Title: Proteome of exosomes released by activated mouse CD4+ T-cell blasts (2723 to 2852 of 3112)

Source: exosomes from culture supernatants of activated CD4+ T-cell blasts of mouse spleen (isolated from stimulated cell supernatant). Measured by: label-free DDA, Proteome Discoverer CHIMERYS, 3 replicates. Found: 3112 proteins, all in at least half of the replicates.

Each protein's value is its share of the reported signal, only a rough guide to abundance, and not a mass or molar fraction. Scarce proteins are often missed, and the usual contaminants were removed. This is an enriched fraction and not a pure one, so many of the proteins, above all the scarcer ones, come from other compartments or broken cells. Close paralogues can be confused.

Gene	Name	Amount (ppm)	Seen in
Nln	Neurolysin, mitochondrial	1.6	3/3
Rps6ka5	Ribosomal protein S6 kinase alpha-5	1.6	2/3
Faim	Fas apoptotic inhibitory molecule 1	1.6	3/3
Phlda3	Pleckstrin homology-like domain family A member 3	1.6	3/3
Tfip11	Tuftelin-interacting protein 11	1.6	3/3
Ilvbl	2-hydroxyacyl-CoA lyase 2	1.6	3/3
Cul4b	Cullin-4B	1.6	3/3
Gfm1	Elongation factor G, mitochondrial	1.6	3/3
Cnksr3	Connector enhancer of kinase suppressor of ras 3	1.6	2/3
Ndrg3	Protein NDRG3	1.6	3/3
Parp4	Protein mono-ADP-ribosyltransferase PARP4	1.5	2/3
Syne3	Nesprin-3	1.5	3/3
Nbeal2	Neurobeachin-like protein 2	1.5	2/3
Vcpip1	Deubiquitinating protein VCPIP1	1.5	3/3
Pus7	Pseudouridylate synthase 7 homolog	1.5	2/3
Alg8	Dolichyl pyrophosphate Glc1Man9GlcNAc2 alpha-1,3-glucosyltransferase	1.5	3/3
Psmg2	Proteasome assembly chaperone 2	1.5	3/3
Klhdc4	Kelch domain-containing protein 4	1.5	2/3
Vps26a	Vacuolar protein sorting-associated protein 26A	1.5	3/3
Map1s	Microtubule-associated protein 1S	1.5	2/3
Txndc9	Thioredoxin domain-containing protein 9	1.5	3/3
Pex16	Peroxisomal membrane protein PEX16	1.5	3/3
Fam114a2	Protein FAM114A2	1.5	3/3
Ctsw	Cathepsin W	1.5	2/3
Faf1	FAS-associated factor 1	1.5	3/3
Sf3b5	Splicing factor 3B subunit 5	1.5	3/3
Larp4	La-related protein 4	1.4	2/3
Wdr46	WD repeat-containing protein 46	1.4	2/3
Milr1	Allergin-1	1.4	2/3
Sec23ip	SEC23-interacting protein	1.4	3/3
Cltb	Clathrin light chain B	1.4	2/3
B3galt6	Beta-1,3-galactosyltransferase 6	1.4	2/3
Pole2	DNA polymerase epsilon subunit 2	1.4	3/3
Cc2d1a	Coiled-coil and C2 domain-containing protein 1A	1.4	3/3
Plgrkt	Plasminogen receptor (KT)	1.4	2/3
Xpot	Exportin-T	1.4	3/3
Nudt2	Bis(5'-nucleosyl)-tetraphosphatase [asymmetrical]	1.4	2/3
Cbx5	Chromobox protein homolog 5	1.4	2/3
Nfyc	Nuclear transcription factor Y subunit gamma	1.4	2/3
Col6a1	Collagen alpha-1(VI) chain	1.4	3/3
Mak16	Protein MAK16 homolog	1.4	3/3
Hdac7	Histone deacetylase 7	1.4	3/3
Ncdn	Neurochondrin	1.4	3/3
Derpc	Decreased expression in renal and prostate cancer protein	1.4	3/3
Ints14	Integrator complex subunit 14	1.4	2/3
Myef2	Myelin expression factor 2	1.4	3/3
Rnaseh2b	Ribonuclease H2 subunit B	1.4	3/3
Larp4b	La-related protein 4B	1.4	3/3
Surf2	Surfeit locus protein 2	1.4	3/3
Baz1a	Bromodomain adjacent to zinc finger domain protein 1A	1.4	2/3
Hddc2	5'-deoxynucleotidase HDDC2	1.4	2/3
Sco2	Protein SCO2 homolog, mitochondrial	1.3	3/3
Il6st	Interleukin-6 receptor subunit beta	1.3	3/3
Crot	Peroxisomal carnitine O-octanoyltransferase	1.3	2/3
Wdr33	pre-mRNA 3' end processing protein WDR33	1.3	2/3
Prpf38a	Pre-mRNA-splicing factor 38A	1.3	2/3
Glrx	Glutaredoxin-1	1.3	3/3
Lancl1	Glutathione S-transferase LANCL1	1.3	3/3
Prelid1	PRELI domain-containing protein 1, mitochondrial	1.3	3/3
Pde12	2',5'-phosphodiesterase 12	1.3	2/3
Padi2	Protein-arginine deiminase type-2	1.3	3/3
Oas3	2'-5'-oligoadenylate synthase 3	1.3	3/3
Ppil4	Peptidyl-prolyl cis-trans isomerase-like 4	1.3	2/3
Eno3	Beta-enolase	1.3	3/3
Nsa2	Ribosome biogenesis protein NSA2 homolog	1.3	3/3
Slc4a2	Anion exchange protein 2	1.3	3/3
Tomm40	Mitochondrial import receptor subunit TOM40 homolog	1.3	3/3
Lsm3	U6 snRNA-associated Sm-like protein LSm3	1.3	3/3
Tfb1m	Dimethyladenosine transferase 1, mitochondrial	1.3	2/3
Ppfia2	Liprin-alpha-2	1.3	2/3
Nmnat1	Nicotinamide/nicotinic acid mononucleotide adenylyltransferase 1	1.3	3/3
Mdc1	Mediator of DNA damage checkpoint protein 1	1.2	3/3
Tnfsf14	Tumor necrosis factor ligand superfamily member 14	1.2	3/3
Gbp3	Guanylate-binding protein 3	1.2	3/3
Ncbp2	Nuclear cap-binding protein subunit 2	1.2	2/3
Arhgap10	Rho GTPase-activating protein 10	1.2	3/3
Khnyn	Protein KHNYN	1.2	3/3
Srsf4	Serine/arginine-rich splicing factor 4	1.2	2/3
Slc43a3	Equilibrative nucleobase transporter 1	1.2	3/3
Cd101	Immunoglobulin superfamily member 2	1.2	3/3
Ctnnbl1	Beta-catenin-like protein 1	1.2	2/3
Stk17b	Serine/threonine-protein kinase 17B	1.2	2/3
Itpr3	Inositol 1,4,5-trisphosphate-gated calcium channel ITPR3	1.2	3/3
Incenp	Inner centromere protein	1.2	2/3
Nipsnap1	Protein NipSnap homolog 1	1.2	2/3
Pgm3	Phosphoacetylglucosamine mutase	1.2	2/3
Gga1	ADP-ribosylation factor-binding protein GGA1	1.1	3/3
Rab32	Ras-related protein Rab-32	1.1	2/3
Manf	Mesencephalic astrocyte-derived neurotrophic factor	1.1	3/3
Nipsnap2	Protein NipSnap homolog 2	1.1	2/3
Arap1	Arf-GAP with Rho-GAP domain, ANK repeat and PH domain-containing protein 1	1.1	3/3
Pfdn6	Prefoldin subunit 6	1.1	3/3
Rab19	Ras-related protein Rab-19	1.1	2/3
Bclaf1	Bcl-2-associated transcription factor 1	1.1	2/3
Dnttip2	Deoxynucleotidyltransferase terminal-interacting protein 2	1.1	2/3
Dnm1l	Dynamin-1-like protein	1.1	3/3
Mgrn1	E3 ubiquitin-protein ligase MGRN1	1.1	3/3
Pitpnc1	Cytoplasmic phosphatidylinositol transfer protein 1	1.1	3/3
Parp10	Protein mono-ADP-ribosyltransferase PARP10	1.1	2/3
Map4	Microtubule-associated protein 4	1.1	2/3
Socs1	Suppressor of cytokine signaling 1	1.1	3/3
Ikbke	Inhibitor of nuclear factor kappa-B kinase subunit epsilon	1.1	3/3
Itm2c	Integral membrane protein 2C	1.1	2/3
Uqcrq	Cytochrome b-c1 complex subunit 8	1.1	2/3
Ikbkg	NF-kappa-B essential modulator	1.1	2/3
Atp6v1h	V-type proton ATPase subunit H	1.1	3/3
B4galt1	Beta-1,4-galactosyltransferase 1	1.1	3/3
Actr8	Actin-related protein 8	1.1	3/3
Hint3	Adenosine 5'-monophosphoramidase HINT3	1.1	3/3
Cln5	Bis(monoacylglycero)phosphate synthase CLN5	1.1	3/3
Trrap	Transformation/transcription domain-associated protein	1.1	2/3
Fip1l1	Pre-mRNA 3'-end-processing factor FIP1	1.1	2/3
Pex6	Peroxisomal ATPase PEX6	1	3/3
Sdf2l1	Stromal cell-derived factor 2-like protein 1	1	3/3
Ddx54	ATP-dependent RNA helicase DDX54	1	2/3
Rgs14	Regulator of G-protein signaling 14	1	3/3
Cdc73	Parafibromin	1	2/3
Arxes2	Adipocyte-related X-chromosome expressed sequence 2	1	3/3
Fam234a	Protein FAM234A	1	2/3
Slc25a20	Mitochondrial carnitine/acylcarnitine carrier protein	1	2/3
Q6PIU9	Uncharacterized protein FLJ45252 homolog	1	2/3
Asah1	Acid ceramidase	1	2/3
Arl1	ADP-ribosylation factor-like protein 1	1	3/3
Son	Protein SON	1	2/3
Tmx4	Thioredoxin-related transmembrane protein 4	1	2/3
Prkag2	5'-AMP-activated protein kinase subunit gamma-2	0.99	2/3
Arl3	ADP-ribosylation factor-like protein 3	0.99	3/3
Strn3	Striatin-3	0.98	3/3
Mon2	Protein MON2 homolog	0.98	2/3
Kntc1	Kinetochore-associated protein 1	0.98	3/3